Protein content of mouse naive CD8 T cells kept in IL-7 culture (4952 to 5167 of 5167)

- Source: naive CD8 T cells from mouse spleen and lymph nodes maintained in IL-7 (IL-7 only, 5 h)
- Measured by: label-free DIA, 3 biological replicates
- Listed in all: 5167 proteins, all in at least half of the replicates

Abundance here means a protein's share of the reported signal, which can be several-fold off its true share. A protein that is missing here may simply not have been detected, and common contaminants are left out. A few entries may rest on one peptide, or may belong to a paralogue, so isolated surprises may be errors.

gene,protein_name,share (ppm),seen_in
Proser1,Proline and serine-rich protein 1,0.39,3/3
Kmt2e,Inactive histone-lysine N-methyltransferase 2E,0.39,2/3
Armh3,Armadillo-like helical domain-containing protein 3,0.38,3/3
Tada1,Transcriptional adapter 1,0.38,2/3
Pms2,Mismatch repair endonuclease PMS2,0.38,3/3
Tasp1,Threonine aspartase 1,0.38,2/3
Senp8,Sentrin-specific protease 8,0.38,3/3
Bst2,Bone marrow stromal antigen 2,0.37,2/3
Tipin,TIMELESS-interacting protein,0.37,2/3
Wdr83,WD repeat domain-containing protein 83,0.37,2/3
Fbxo3,F-box only protein 3,0.37,2/3
Rxrb,Retinoic acid receptor RXR-beta,0.36,2/3
Bend3,BEN domain-containing protein 3,0.36,3/3
Mtfr1l,Mitochondrial fission regulator 1-like,0.36,2/3
Zmym3,Zinc finger MYM-type protein 3,0.36,2/3
Leprotl1,Leptin receptor overlapping transcript-like 1,0.36,2/3
Serpinf1,Pigment epithelium-derived factor,0.36,2/3
Fgf13,Fibroblast growth factor 13,0.36,2/3
Etnk1,Ethanolamine kinase 1,0.36,2/3
Det1,DET1 homolog,0.35,3/3
Prpf39,Pre-mRNA-processing factor 39,0.35,2/3
Znf276,Zinc finger protein 276,0.35,2/3
Tbc1d22a,TBC1 domain family member 22A,0.35,2/3
Shfl,Shiftless antiviral inhibitor of ribosomal frameshifting protein homolog,0.35,2/3
Ikzf2,Zinc finger protein Helios,0.35,2/3
Alg14,UDP-N-acetylglucosamine transferase subunit ALG14,0.35,3/3
Cadm3,Cell adhesion molecule 3,0.35,2/3
Sfmbt1,Scm-like with four MBT domains protein 1,0.34,3/3
Mrpl10,Large ribosomal subunit protein uL10m,0.34,3/3
Nckap5l,Nck-associated protein 5-like,0.34,2/3
Oxr1,Oxidation resistance protein 1,0.34,2/3
Helz,Probable helicase with zinc finger domain,0.34,2/3
Akap12,A-kinase anchor protein 12,0.34,2/3
Ptdss2,Phosphatidylserine synthase 2,0.34,2/3
Tspan31,Tetraspanin-31,0.34,2/3
Med11,Mediator of RNA polymerase II transcription subunit 11,0.33,2/3
Xpa,DNA repair protein complementing XP-A cells homolog,0.33,2/3
Unc93b1,Protein unc-93 homolog B1,0.33,2/3
Itm2b,Integral membrane protein 2B,0.33,2/3
Gpr107,Protein GPR107,0.32,3/3
Zfyve1,Zinc finger FYVE domain-containing protein 1,0.32,2/3
Shkbp1,SH3KBP1-binding protein 1,0.32,2/3
Akt1s1,Proline-rich AKT1 substrate 1,0.32,2/3
Dennd10,DENN domain-containing protein 10,0.32,2/3
Rras,Ras-related protein R-Ras,0.32,2/3
Cubn,Cubilin,0.32,2/3
Cenpq,Centromere protein Q,0.31,2/3
Znf598,E3 ubiquitin-protein ligase ZNF598,0.31,2/3
Ip6k1,Inositol hexakisphosphate kinase 1,0.31,2/3
Pcmtd2,Protein-L-isoaspartate O-methyltransferase domain-containing protein 2,0.31,3/3
Fam91a1,Protein FAM91A1,0.31,2/3
Gzmc,Granzyme C,0.31,2/3
Zbtb33,Transcriptional regulator Kaiso,0.31,3/3
Dipk1a,Divergent protein kinase domain 1A,0.31,2/3
Borcs5,BLOC-1-related complex subunit 5,0.3,2/3
Jmjd6,Bifunctional arginine demethylase and lysyl-hydroxylase JMJD6,0.3,3/3
Mtrf1l,"Peptide chain release factor 1-like, mitochondrial",0.3,2/3
Katna1,Katanin p60 ATPase-containing subunit A1,0.3,2/3
Eef1akmt4-Ece2/Eef1akmt4,EEF1AKMT4-ECE2 readthrough transcript protein,0.3,2/3
Rreb1,Ras-responsive element-binding protein 1,0.3,3/3
Mrps14,Small ribosomal subunit protein uS14m,0.3,2/3
Ddhd2,Triacylglycerol hydrolase DDHD2,0.3,2/3
Txndc9,Thioredoxin domain-containing protein 9,0.3,2/3
Dus2,tRNA-dihydrouridine(20) synthase [NAD(P)+]-like,0.29,2/3
Gmcl1,Germ cell-less protein-like 1,0.29,2/3
Fbxo4,F-box only protein 4,0.29,3/3
Sdhaf2,"Succinate dehydrogenase assembly factor 2, mitochondrial",0.29,2/3
Uap1,UDP-N-acetylhexosamine pyrophosphorylase,0.29,2/3
Dhrs13,Dehydrogenase/reductase SDR family member 13,0.29,2/3
Zdhhc17,Palmitoyltransferase ZDHHC17,0.29,2/3
Impact,Protein IMPACT,0.28,2/3
Nlrc3,Protein NLRC3,0.28,2/3
Tada3,Transcriptional adapter 3,0.28,2/3
Rab2b,Ras-related protein Rab-2B,0.28,2/3
Spryd7,SPRY domain-containing protein 7,0.28,2/3
Kdm7a,Lysine-specific demethylase 7A,0.28,2/3
Gemin8,Gem-associated protein 8,0.28,2/3
Gpr68,G-protein coupled receptor 68,0.28,2/3
Tomm7,Mitochondrial import receptor subunit TOM7 homolog,0.27,2/3
Thada,tRNA (32-2'-O)-methyltransferase regulator THADA,0.27,2/3
Sinhcaf,SIN3-HDAC complex-associated factor,0.27,2/3
Aasdhppt,L-aminoadipate-semialdehyde dehydrogenase-phosphopantetheinyl transferase,0.27,2/3
Hbp1,HMG box-containing protein 1,0.27,3/3
Cibar2,CBY1-interacting BAR domain-containing protein 2,0.27,2/3
Fchsd2,F-BAR and double SH3 domains protein 2,0.27,3/3
Tnfrsf26,Tumor necrosis factor receptor superfamily member 26,0.27,2/3
Rnf6,E3 ubiquitin-protein ligase RNF6,0.27,2/3
Ecd,Protein ecdysoneless homolog,0.27,2/3
Foxp4,Forkhead box protein P4,0.27,2/3
Micu2,"Calcium uptake protein 2, mitochondrial",0.27,2/3
Cpn1,Carboxypeptidase N catalytic chain,0.27,2/3
Slc35f2,Solute carrier family 35 member F2,0.26,2/3
Ifih1,Interferon-induced helicase C domain-containing protein 1,0.26,2/3
Tnrc6c,Trinucleotide repeat-containing gene 6C protein,0.26,3/3
Znf513,Zinc finger protein 513,0.26,2/3
Clk1,Dual specificity protein kinase CLK1,0.26,2/3
Sorbs1,Sorbin and SH3 domain-containing protein 1,0.26,2/3
Znf24,Zinc finger protein 24,0.25,3/3
Ncaph2,Condensin-2 complex subunit H2,0.25,2/3
Unkl,Putative E3 ubiquitin-protein ligase UNKL,0.24,2/3
Sgk3,Serine/threonine-protein kinase Sgk3,0.24,2/3
Bap1,Ubiquitin carboxyl-terminal hydrolase BAP1,0.24,2/3
Pyroxd1,Pyridine nucleotide-disulfide oxidoreductase domain-containing protein 1,0.24,3/3
Smyd4,Protein-lysine N-methyltransferase SMYD4,0.24,2/3
Rnf41,E3 ubiquitin-protein ligase NRDP1,0.24,3/3
Mettl2,tRNA N(3)-cytidine methyltransferase METTL2,0.23,2/3
Ankrd12,Ankyrin repeat domain 12,0.23,2/3
Tdrkh,Tudor and KH domain-containing protein,0.23,2/3
Mrpl48,Large ribosomal subunit protein mL48,0.23,2/3
Znf687,Zinc finger protein 687,0.22,2/3
Fdx2,"Ferredoxin-2, mitochondrial",0.22,2/3
Arl2bp,ADP-ribosylation factor-like protein 2-binding protein,0.22,2/3
Coa6,Cytochrome c oxidase assembly factor 6 homolog,0.22,2/3
Cma1,Chymase,0.22,2/3
Zscan26,Zinc finger and SCAN domain-containing protein 26,0.22,2/3
Gtpbp3,"5-taurinomethyluridine-[tRNA] synthase subunit GTPB3, mitochondrial",0.22,2/3
Mllt10,Protein AF-10,0.21,2/3
Lpcat4,Lysophospholipid acyltransferase LPCAT4,0.21,2/3
Blk,Tyrosine-protein kinase Blk,0.21,2/3
Zhx3,Zinc fingers and homeoboxes protein 3,0.21,2/3
Wrap73,WD repeat-containing protein WRAP73,0.21,2/3
Rnf138,E3 ubiquitin-protein ligase RNF138,0.21,2/3
Rmi1,RecQ-mediated genome instability protein 1,0.21,2/3
Elovl5,Very long chain fatty acid elongase 5,0.21,2/3
Micall1,MICAL-like protein 1,0.2,2/3
Cnr2,Cannabinoid receptor 2,0.2,2/3
Nkiras2,NF-kappa-B inhibitor-interacting Ras-like protein 2,0.2,2/3
Bltp3b,Bridge-like lipid transfer protein family member 3B,0.2,2/3
Ambra1,Activating molecule in BECN1-regulated autophagy protein 1,0.2,2/3
Pla2g15,Lysosomal phospholipase A and acyltransferase,0.2,2/3
Exd2,Exonuclease 3'-5' domain-containing protein 2,0.2,3/3
Tceanc2,Transcription elongation factor A N-terminal and central domain-containing protein 2,0.19,2/3
Prcp,Lysosomal Pro-X carboxypeptidase,0.19,2/3
Shprh,E3 ubiquitin-protein ligase SHPRH,0.19,2/3
Galnt6,Polypeptide N-acetylgalactosaminyltransferase 6,0.19,2/3
Taf1a,TATA box-binding protein-associated factor RNA polymerase I subunit A,0.19,2/3
Ubp1,Upstream-binding protein 1,0.19,2/3
Elp6,Elongator complex protein 6,0.18,2/3
Trim41,E3 ubiquitin-protein ligase TRIM41,0.18,3/3
Adnp2,Activity-dependent neuroprotector homeobox protein 2,0.18,2/3
Phykpl,5-phosphohydroxy-L-lysine phospho-lyase,0.18,2/3
Dock5,Dedicator of cytokinesis protein 5,0.18,2/3
C1qtnf3,Complement C1q tumor necrosis factor-related protein 3,0.18,2/3
Lars2,"Probable leucine--tRNA ligase, mitochondrial",0.18,2/3
Dock9,Dedicator of cytokinesis protein 9,0.18,2/3
Cd40,Tumor necrosis factor receptor superfamily member 5,0.18,2/3
Als2,Alsin,0.18,2/3
Ppp2r3c,Serine/threonine-protein phosphatase 2A regulatory subunit B'' subunit gamma,0.17,2/3
Kmt5a,N-lysine methyltransferase KMT5A,0.17,2/3
Tjap1,Tight junction-associated protein 1,0.17,2/3
Gorasp1,Golgi reassembly-stacking protein 1,0.17,2/3
Csnk1g2,Casein kinase I isoform gamma-2,0.16,2/3
Sesn3,Sestrin-3,0.16,2/3
Slc2a1,"Solute carrier family 2, facilitated glucose transporter member 1",0.16,2/3
Zfp41,Zinc finger protein 41,0.16,3/3
Ubr3,E3 ubiquitin-protein ligase UBR3,0.16,2/3
Dgke,Diacylglycerol kinase epsilon,0.15,2/3
Spart,Spartin,0.15,2/3
Dusp12,Dual specificity protein phosphatase 12,0.15,2/3
Yaf2,YY1-associated factor 2,0.15,2/3
Vmp1,Vacuole membrane protein 1,0.14,2/3
Mib2,E3 ubiquitin-protein ligase MIB2,0.14,2/3
Pibf1,Progesterone immunomodulatory-binding factor 1,0.14,2/3
Tarbp2,RISC-loading complex subunit TARBP2,0.14,2/3
Pex26,Peroxisome assembly protein 26,0.14,2/3
Mfn1,Mitofusin-1,0.14,2/3
Ap1ar,Adaptor-related protein complex 1-associated regulatory protein,0.14,2/3
Ino80d,INO80 complex subunit D,0.14,2/3
Commd6,COMM domain-containing protein 6,0.14,3/3
Phc2,Polyhomeotic-like protein 2,0.13,2/3
Cerk,Ceramide kinase,0.13,2/3
Map3k4,Mitogen-activated protein kinase kinase kinase 4,0.13,2/3
Zfp36l1,mRNA decay activator protein ZFP36L1,0.13,2/3
Hyls1,Centriolar and ciliogenesis-associated protein HYLS1,0.13,3/3
Oas1a,2'-5'-oligoadenylate synthase 1A,0.13,2/3
Prdm15,PR domain zinc finger protein 15,0.13,2/3
Sytl3,Synaptotagmin-like protein 3,0.12,2/3
Accs,1-aminocyclopropane-1-carboxylate synthase-like protein 1,0.12,2/3
Klhl3,Kelch-like protein 3,0.12,2/3
Tnks1bp1,182 kDa tankyrase-1-binding protein,0.12,2/3
Sc5d,Lathosterol oxidase,0.11,2/3
Tagap,T-cell activation Rho GTPase-activating protein,0.11,2/3
Znf131,Zinc finger protein 131,0.11,2/3
Zfand1,AN1-type zinc finger protein 1,0.11,2/3
Chchd6,MICOS complex subunit Mic25,0.11,2/3
Fam118b,Protein FAM118B,0.1,2/3
Mtg2,Mitochondrial ribosome-associated GTPase 2,0.1,2/3
Glipr1,Glioma pathogenesis-related protein 1,0.1,3/3
Ndufa3,NADH dehydrogenase [ubiquinone] 1 alpha subcomplex subunit 3,0.1,2/3
Bfar,Bifunctional apoptosis regulator,0.1,2/3
Bola2,BolA-like protein 2,0.1,2/3
Wdr53,WD repeat-containing protein 53,0.098,2/3
Cd55,"Complement decay-accelerating factor, GPI-anchored",0.093,2/3
Srr,Serine racemase,0.09,2/3
Upf3a,UPF3 regulator of nonsense transcripts homolog A (Yeast),0.087,2/3
Cers5,Ceramide synthase 5,0.087,2/3
Homer3,Homer protein homolog 3,0.078,2/3
Znf146,Zinc finger protein OZF,0.077,2/3
Uhrf1,E3 ubiquitin-protein ligase UHRF1,0.076,2/3
Prmt7,Protein arginine N-methyltransferase 7,0.075,2/3
Bnip2,BCL2/adenovirus E1B 19 kDa protein-interacting protein 2,0.073,2/3
Dlg3,Disks large homolog 3,0.072,2/3
Tgoln1,Trans-Golgi network integral membrane protein 1,0.068,2/3
Wdhd1,WD repeat and HMG-box DNA-binding protein 1,0.068,2/3
Znf335,Zinc finger protein 335,0.065,2/3
Scai,Protein SCAI,0.063,2/3
Rnf5,E3 ubiquitin-protein ligase RNF5,0.062,2/3
Trub2,"Pseudouridylate synthase TRUB2, mitochondrial",0.062,2/3
E4f1,Transcription factor E4F1,0.06,2/3
Poglut2,Protein O-glucosyltransferase 2,0.059,2/3
Laptm5,Lysosomal-associated transmembrane protein 5,0.058,2/3
Atf2,Cyclic AMP-dependent transcription factor ATF-2,0.053,2/3
Hax1,HCLS1-associated protein X-1,0.053,2/3
Ddx11,ATP-dependent DNA helicase DDX11,0.05,2/3
Cenph,Centromere protein H,0.05,2/3
Camsap2,Calmodulin-regulated spectrin-associated protein 2,0.044,2/3